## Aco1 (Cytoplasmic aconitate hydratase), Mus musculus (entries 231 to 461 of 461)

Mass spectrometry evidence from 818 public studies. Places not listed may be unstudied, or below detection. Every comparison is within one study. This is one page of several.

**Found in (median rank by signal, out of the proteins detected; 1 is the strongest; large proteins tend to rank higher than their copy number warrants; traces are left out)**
frontal cortex; no. 1500 of 5400 (2 studies, 1000 to 2000)
gastric epithelial cells; no. 1400 of 4400 (1 study)
AML12 cells; no. 1300 of 4100 (3 studies, 880 to 1600)
aortic arch; no. 910 of 1900 (2 studies, 400 to 1400)
cortical neurons; no. 1500 of 5100 (8 studies, middle half 870 to 1700)
bone marrow-derived dendritic cells; no. 1100 of 2900 (2 studies, 1000 to 1200)
lung tumor-derived cells; no. 890 of 1800 (1 study)
cytotoxic T cells; no. 1700 of 6600 (5 studies, 1500 to 2000)
glomerular endothelial cells; no. 1300 of 4000 (1 study)
macrophages; no. 1600 of 5500 (2 studies, 1300 to 1800)
blood plasma; no. 800 of 1400 (3 studies, 330 to 990)
bone marrow; no. 1400 of 4400 (4 studies, 810 to 2100)
CLU177 cells; no. 1400 of 4100 (1 study)
spermatocytes; no. 1800 of 7000 (1 study)
NIH-3T3 cells; no. 1500 of 4600 (8 studies, middle half 1300 to 1700)
MPC3 cells; no. 1100 of 2500 (1 study)
medial prefrontal cortex; no. 1100 of 2400 (1 study)
bone marrow-derived dendritic cells (Mus musculus with Murine coronavirus); no. 1100 of 2600 (1 study)
oocytes and preimplantation embryos; no. 1100 of 2600 (1 study)
bone marrow inflammatory monocytes; no. 1800 of 6700 (1 study)
Purkinje cells; no. 1200 of 2600 (1 study)
tibialis anterior muscle; no. 1000 of 2000 (3 studies, 1000 to 1500)
hippocampal neurons; no. 2000 of 7300 (2 studies, 1500 to 2400)
primary neurons; no. 2200 of 9200 (1 study)
hematopoietic progenitor cells; no. 1900 of 6600 (1 study)
Pfa1 embryonic fibroblasts; no. 1200 of 2800 (1 study)
tenocytes; no. 1800 of 6200 (1 study)
3T3-L1 adipocytes; no. 1300 of 3000 (1 study)
naive CD8+ T cells; no. 1600 of 4700 (2 studies, 1300 to 2000)
BMA3.1A7 cells; no. 1800 of 5500 (1 study)
T-cell blasts; no. 1500 of 4100 (1 study)
bEnd.3 cells; no. 1800 of 5300 (2 studies, 1500 to 2100)
induced regulatory T cells; no. 1500 of 3800 (1 study)
immortalized bone marrow-derived macrophages; no. 1600 of 4400 (5 studies, 850 to 2100)
mixed forebrain culture; no. 1400 of 3300 (1 study)
pancreatic cancer cells; no. 2100 of 7100 (1 study)
pericytes; no. 1800 of 5000 (1 study)
Neuro-2a cells; no. 2200 of 7200 (2 studies, 2000 to 2300)
prostate; no. 1400 of 3100 (2 studies, 1300 to 1500)
dentate gyrus; no. 1600 of 3800 (2 studies, 1400 to 1800)
colon epithelium (Mus musculus with Citrobacter rodentium); no. 2000 of 6300 (1 study)
intestinal crypts; no. 1600 of 4100 (1 study)
pluripotent stem cells; no. 2200 of 7000 (1 study)
cultured hippocampal neurons; no. 1700 of 4400 (1 study)
bone marrow monocytes; no. 1700 of 4100 (1 study)
podocytes; no. 1900 of 5500 (2 studies, 1000 to 2800)
RAW264.7 cells (Mus musculus with Streptococcus suis); no. 1400 of 2800 (1 study)
muscle stem cells; no. 2000 of 5900 (2 studies, 770 to 3200)
EpH4 cells; no. 1100 of 1800 (1 study)
round spermatids; no. 2100 of 6100 (2 studies, 1500 to 2600)
CD8+ T cells; no. 2200 of 6500 (14 studies, middle half 1400 to 2300)
pulmonary artery smooth muscle cells; no. 1300 of 2200 (1 study)
fetal liver HSPCs; no. 1700 of 3800 (1 study)
CT26 cells; no. 1300 of 2100 (1 study)
dentate gyrus granule cell layer; no. 1700 of 3700 (1 study)
marginal zone B cells; no. 2000 of 4900 (1 study)
splenic marginal zone B cells; no. 2000 of 4900 (1 study)
lung neutrophils; no. 1800 of 4000 (2 studies, 1700 to 1800)
muscle satellite cells; no. 1500 of 2700 (1 study)
primary myoblasts; no. 2000 of 5000 (2 studies, 1600 to 2400)
embryonic stem cells; no. 2000 of 5000 (23 studies, middle half 1800 to 2600)
cerebrospinal fluid; no. 1300 of 1900 (3 studies, 840 to 1400)
bone marrow-derived macrophages (Mus musculus with Mycobacterium avium); no. 1300 of 2100 (1 study)
circle of Willis; no. 1800 of 4000 (1 study)
cortical GFP-negative cells; no. 1800 of 3900 (2 studies, 1700 to 2000)
leukemia stem cells; no. 2300 of 6100 (2 studies, 2200 to 2400)
liver-recruited macrophages; no. 2100 of 4600 (1 study)
superior mesenteric artery; no. 1500 of 2400 (1 study)
activated T cells; no. 1500 of 2300 (1 study)
hippocampal CA pyramidal cell layer; no. 1900 of 3800 (1 study)
kidney medullary cells; no. 2100 of 4200 (1 study)
bone marrow neutrophils; no. 2000 of 4000 (3 studies, 1800 to 2400)
bone marrow pro/pre-B cells; no. 2100 of 4200 (1 study)
calvarial osteoblasts; no. 2300 of 4800 (1 study)
lymph node fibroblastic reticular cells; no. 1800 of 2800 (1 study)
KPK cells; no. 2100 of 3700 (1 study)
J774A.1 cells; no. 2700 of 5900 (1 study)
mammary xenograft tumor (Homo sapiens with Mus musculus); no. 3200 of 8100 (1 study)
forearm bone; no. 2900 of 6400 (1 study)
small cell lung cancer cells; no. 2800 of 5700 (1 study)
femur; no. 3000 of 6200 (1 study)
Hoxb8-derived neutrophils; no. 2400 of 3900 (1 study)
pelvis; no. 3000 of 6100 (1 study)
mIMCD3 cells; no. 2900 of 5500 (1 study)
calvaria; no. 2700 of 4600 (1 study)
reprogrammed hepatocytes; no. 2500 of 3800 (1 study)
KP-1 cells; no. 2500 of 3600 (1 study)
forebrain excitatory neurons; no. 3200 of 4700 (1 study)
hippocampal graft (Homo sapiens with Mus musculus); no. 4900 of 7600 (1 study)

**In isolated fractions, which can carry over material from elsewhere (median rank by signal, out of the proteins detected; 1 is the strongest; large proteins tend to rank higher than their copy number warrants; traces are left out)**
liver, post-nuclear supernatant; no. 44 of 3800 (1 study)
Melan-A cells, extracellular vesicles; no. 48 of 830 (1 study)
small intestine, extracellular vesicles; no. 51 of 900 (1 study)
liver, extracellular vesicles; no. 79 of 1400 (1 study)
liver, cytoplasm; no. 190 of 6600 (1 study)
67NR cells, extracellular vesicles; no. 55 of 510 (1 study)
hepatocytes, culture medium; no. 110 of 1400 (1 study)
gastrocnemius muscle, soluble fraction; no. 210 of 4300 (1 study)
brain microvessels, microvascular fragments; no. 420 of 9100 (1 study)
C2C12 cells, extracellular vesicles; no. 100 of 540 (1 study)
Renca cells, extracellular vesicles; no. 130 of 840 (1 study)
heart left ventricle, soluble fraction; no. 320 of 3800 (1 study)
cerebral cortex, synaptoneurosomes; no. 530 of 8600 (1 study)
liver, membranes; no. 350 of 3500 (1 study)
kidney, extracted fraction; no. 290 of 2300 (1 study)
cultured cancer cell lines, extracellular vesicles; no. 230 of 1400 (1 study)
B16-F1 cells, extracellular vesicles; no. 250 of 1500 (1 study)
MIN6 cells, extracellular vesicles; no. 250 of 1100 (1 study)
heart, membranes; no. 550 of 4900 (1 study)
B16-F1R2 cells, extracellular vesicles; no. 310 of 1500 (1 study)
pancreas, soluble fraction; no. 500 of 4000 (1 study)
dental epithelium, cytoplasm; no. 230 of 790 (1 study)
8661 pancreatic cancer cells, culture medium; no. 450 of 2600 (1 study)
bone marrow, cytoplasm; no. 760 of 7300 (1 study)
hippocampus, cytosol; no. 790 of 7800 (1 study)
MH-S cells, extracellular vesicles; no. 590 of 4300 (1 study)
MC38 cells, culture medium; no. 400 of 1800 (1 study)
primary hepatocytes, culture medium; no. 510 of 2900 (1 study)
skeletal muscle, cytosol; no. 370 of 1500 (1 study)
lung, extracellular vesicles; no. 580 of 3600 (1 study)
gonadal white adipocytes, culture medium; no. 810 of 6900 (1 study)
B16-F10 cells, extracellular vesicles; no. 380 of 1400 (2 studies, 310 to 440)
intestinal organoids, mitochondria; no. 530 of 2700 (1 study)
9091 pancreatic cancer cells, culture medium; no. 540 of 2700 (1 study)
liver, mitochondria; no. 540 of 2700 (1 study)
cerebral cortex, cytosol; no. 970 of 8200 (1 study)
cortical neuron neurites, neurites; no. 760 of 4500 (1 study)
iKras PDAC cells, OOPS organic phase; no. 600 of 2800 (1 study)
brown adipose tissue, mitochondria; no. 770 of 4300 (1 study)
brain, synaptic vesicles; no. 670 of 3100 (1 study)
retina photoreceptor segments, photoreceptor segments; no. 660 of 3000 (1 study)
cortical cultures, culture medium (Mus musculus with Human alphaherpesvirus 1); no. 630 of 2600 (1 study)
astrocytes, culture medium; no. 730 of 3400 (1 study)
brain endothelial cells, extracellular vesicles; no. 890 of 4900 (1 study)
embryonic fibroblasts, cytoplasm; no. 580 of 2000 (1 study)
C2C12 cells, cytoplasm; no. 1100 of 6900 (1 study)
retina outer nuclear layer, outer nuclear layer; no. 760 of 3200 (1 study)
pancreatic cancer cells, culture medium; no. 730 of 2800 (1 study)
heart, decellularized extracellular matrix; no. 720 of 2600 (1 study)
cortical cultures, culture medium; no. 710 of 2500 (1 study)
dermal microvascular endothelial cells, extracellular vesicles; no. 830 of 3300 (1 study)
primary myoblasts, cytoplasm; no. 940 of 3800 (1 study)
cancer-associated fibroblasts, culture medium; no. 910 of 3400 (1 study)
frontal cortex, synaptosomes; no. 870 of 3000 (1 study)
brain, synaptoneurosomes; no. 1100 of 4300 (1 study)
cerebral cortex, synaptosomes; no. 1400 of 6400 (2 studies)
liver, nuclear extract; no. 1400 of 6500 (1 study)
cortical neuron soma, soma; no. 1300 of 5800 (1 study)
embryonic stem cells, nucleus; no. 1200 of 4200 (1 study)
hippocampus, synaptosomes; no. 1300 of 5000 (3 studies, 740 to 1500)
retina, membranes; no. 1200 of 4200 (1 study)
kidney, nuclear extract; no. 1600 of 7200 (1 study)
bone marrow, membranes; no. 2300 of 8900 (1 study)

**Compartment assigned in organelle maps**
cytosol; E14TG2a cells
cytoplasm; liver

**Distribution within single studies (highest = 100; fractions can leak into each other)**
liver mitochondria 100, kidney mitochondria 25, brown adipose tissue mitochondria 4, heart mitochondria 2
liver 100, kidney 85, brain 20
kidney 100, thymus 22, spleen 19, lung 18
MII oocytes 100, 4-cell embryo 89, late 1-cell embryo 89, late 2-cell embryo 83, down to blastocyst 43
tendon 100, muscle-tendon junction 50, skeletal muscle 49
kidney 100, liver 100, brain 23
kidney 100, liver 67, subcutaneous white adipose tissue 55, gonadal adipose tissue 54, down to lung 16
fractions of neural stem cells: cytosol 100, whole 43, nucleus 4
fractions of 4T1 cells: small extracellular vesicles 100, large extracellular vesicles 56, 2800 g pellet 36, blebbisomes 30, down to motile vesicles 11

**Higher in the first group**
trametinib plus nintedanib (3 days) vs untreated, in secreted proteins in concentrated culture supernatant of mouse 9091 pancreatic cancer cells: 1.5× (n=3)
mTOR inhibitor (5 days) vs normal E4.5, in single pre-implantation mouse embryos: 2× (n=4)
5 days after Trypanosoma brucei brucei infection vs before infection, in haptoglobin-knockout mice, in blood plasma of haptoglobin-knockout mice: 3.4× (n=4)
Wdr7 knockout vs control sgRNA, in post-nuclear supernatant of doxycycline-induced Cas9 mouse embryonic fibroblasts: 1.6× (n=4)
120 h vs 0 h, in mouse embryonic stem cell-derived gastruloids: 1.5× (n=3)
differentiated enterocyte-like state (Wnt inhibition with IWP-2) vs crypt-like state (Wnt stimulation with CHIR99021), in mini-gut organoids grown from mouse Lgr5+ intestinal stem cells in Matrigel: 2× (n=3)
differentiated (Wnt inhibition, IWP-2) vs crypt-like (Wnt stimulation, CHIR99021), in mini-gut organoids grown in Matrigel from mouse Lgr5+ intestinal stem cells: 2× (n=3)
4 weeks vs 1 week of age, in kidney of C57BL/6J mice: 2.5× (n=10)
4 weeks vs 1 week of age, in liver of C57BL/6J mice: 1.8× (n=10)
bleomycin vs saline, in Vcan heterozygous mice, in lung tissue of mice: 2.2× (n=3)
postnatal day 15 vs day 10, in oocytes isolated from mouse ovaries: 1.6× (n=6)
round spermatids vs late diplotene spermatocytes, in sorted male germ cells from mouse testis: 1.6× (n=3)

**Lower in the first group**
Lactobacillus reuteri lysate vs untreated, day 8 of differentiation, in 3T3-L1 adipocytes differentiated in culture: 1.7× (n=4)
LPS + IL-4 stimulation vs naive, in primary B cells from mouse lymph nodes, activated in culture: 1.8× (n=3)
LPS and IL-4 (24 h) vs naive, in CD19+ B cells sorted from lymph nodes of adult C57BL/6 mice: 1.5× (n=3)
blastocyst vs full-grown oocyte, in blastocysts from C57BL/6J female x PWK/PhJ male mice, cultured in vitro from 8-cell embryos vs full-grown oocytes of C57BL/6J female mice: 6× (n=2)
high-fat diet vs normal chow diet, in interscapular brown adipose tissue of mice: 1.4× (n=4)
CD3/CD28 activation for 48 h vs non-stimulated, empty vector, in primary CD4+ T cells from mice transduced with an empty vector: 1.5× (n=4)
wild-type C. rodentium-attached cells (6 dpi) vs uninfected, in EpCAM+ colonic epithelial cells sorted from distal colon of C57BL/6 mice: 3.3× (n=3)
CRM12 C. rodentium-attached cells (6 dpi) vs uninfected, in EpCAM+ colonic epithelial cells sorted from distal colon of C57BL/6 mice: 2.7× (n=3)
C. rodentium-attached vs non-attached cells, wild-type infection at 6 dpi, in EpCAM+ colonic epithelial cells sorted from distal colon of C57BL/6 mice: 1.6× (n=3)
C. rodentium-attached vs non-attached cells, CRM12 infection at 6 dpi, in EpCAM+ colonic epithelial cells sorted from distal colon of C57BL/6 mice: 1.5× (n=3)
ZNG1 mutant vs wild type, both with Beng50, in cultured mouse cells with mutant ZNG1 vs cultured mouse cells with wild-type ZNG1: 2.4× (n=4)
Usp30 knockout vs wild type, IL-2 maintained, in in vitro activated cytotoxic T lymphocytes from mouse, maintained in IL-2: 1.8× (n=4)
Usp30 knockout vs wild type, both restimulated with anti-CD3 for 4.5 h, in in vitro activated cytotoxic T lymphocytes from mouse, maintained in IL-2: 1.8× (n=4)
Usp30 knockout vs wild type, both restimulated with anti-CD3 for 4.5 h plus cycloheximide, in in vitro activated cytotoxic T lymphocytes from mouse, maintained in IL-2: 1.9× (n=4)
CYLD-deficient vs wild-type, day 3 of reprogramming, in mouse embryonic fibroblasts and early iPSC colonies during reprogramming with Yamanaka factors: 2.2× (n=3)
CYLD-deficient vs wild-type, day 4 of reprogramming, in mouse embryonic fibroblasts and early iPSC colonies during reprogramming with Yamanaka factors: 2.5× (n=3)
epiblast-like cells (48 h differentiation) vs naive embryonic stem cells, both wild type, in epiblast-like cells differentiated for 48 h from mouse J1 embryonic stem cells vs naive mouse J1 embryonic stem cells cultured in 2i/LIF: 1.6× (n=3)
48 h vs 0 h, in mouse embryonic stem cell-derived gastruloids: 1.7× (n=3)
day 4 neutrophils vs day 0 progenitors, control cells, in neutrophils differentiated from mouse Hoxb8 cells for 4 days vs mouse Hoxb8 cell-derived progenitors, before differentiation: 2.1× (n=3)
wild-type Citrobacter rodentium infection vs uninfected, in intestinal epithelial cells isolated from the colon of mice: 1.3× (n=2)
unilateral ureteral obstruction vs sham operation, in kidney of adult mice: 3.4× (n=5)
DEN-induced tumor vs saline-treated liver, in mitochondria isolated from liver of adult C3H/HeJ mice: 1.8× (n=8)
DEN-induced tumor vs nontumor tissue of DEN-treated mice, in mitochondria isolated from liver of adult C3H/HeJ mice: 1.5× (n=9)
CCl4 vs olive oil control, in liver of male C57BL/6 mice: 1.5× (n=3)
MYC-driven hepatocellular carcinoma (MYC on) vs normal liver (MYC off), in liver of LAP-tTA/tetO-MYC mice: 2.7× (n=9)
liver-specific Lonp1 knockout vs wild type, in liver of mice: 2.2× (n=3)
long-acting glucagon analogue vs vehicle, chow diet, in liver of mice: 1.5× (n=4)
4F mini-oocytes (day 21) vs in vivo fully grown oocytes, in oocyte-like cells (mini-oocytes) induced in culture from mouse embryonic stem cells vs fully grown oocytes collected from ovaries of mice: 3.9× (n=3)
8F mini-oocytes (day 21) vs in vivo fully grown oocytes, in oocyte-like cells (mini-oocytes) induced in culture from mouse embryonic stem cells vs fully grown oocytes collected from ovaries of mice: 4.8× (n=3)
valinomycin vs vehicle, in mouse NIH-3T3 fibroblasts: quantified only in DMSO control (n=3)
cycloheximide vs control, in mouse NIH/3T3 fibroblasts: 3.6× (n=4)
high-fat diet vs control diet, in visceral white adipose tissue of adult male C57BL/6 mice: 1.6× (n=6)
high-fat diet in low responders vs control diet, in visceral white adipose tissue of adult male C57BL/6 mice: 1.7× (n=6)

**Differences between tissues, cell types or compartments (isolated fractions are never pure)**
MoVes vs small EVs, in extracellular vesicles from mouse 4T1 breast cancer cells: 8.1× lower (n=3)
MoVes vs large EVs, in extracellular vesicles from mouse 4T1 breast cancer cells: 5.9× lower (n=3)
abscess interface vs cortex, 10 days post infection, in Mus musculus: 6.9× lower (n=2)
brain capillary fraction vs whole brain lysate, in Mus musculus: 4.1× lower (n=4)
dorsal spinal cord vs dorsal root ganglia, in Mus musculus: 1.9× higher (n=6)
kidney vs liver, in Mus musculus mitochondria: 3.5× lower (n=5)
kidney vs brain, in Mus musculus: 4.2× higher (n=2)
kidney vs brain, in Mus musculus: 4.3× higher (n=2)
abscess vs cortex, 4 days post infection, in Mus musculus: 4.6× lower (n=3)
abscess vs cortex, 10 days post infection, in Mus musculus: 6.1× lower (n=2)
liver vs heart, in Mus musculus mitochondria: 66× higher (n=5)
liver vs brain, in Mus musculus: 5× higher (n=2)
pericentric heterochromatin vs whole nuclei, liver, in Mus musculus liver: quantified only in liver nuclei (n=3)
liver vs brain, in Mus musculus: 4.3× higher (n=2)
lung vs kidney, in Mus musculus: 6.4× lower (n=3)
lung vs liver, in Mus musculus membranes: 22× lower (n=3)
lung vs liver, ZT10, in Mus musculus nuclear extract: 6.4× lower (n=3)
mesangial cells vs endothelial cells, in Mus musculus: 1.6× higher (n=5)
nucleus vs whole cell input, in mouse neural stem cells: 12× lower (n=4)
nucleus vs cytosol, in mouse neural stem cells: 28× lower (n=4)
exosomes vs parental cell lysate, in Mus musculus T-cell blasts: 2.1× higher (n=3)
CD8+ vs CD4+ T-cell blast lysate, in Mus musculus T-cell blasts: 1.7× lower (n=3)
tendon vs central muscle, in soleus muscle of mice, dissected into parts: 2× higher (n=4)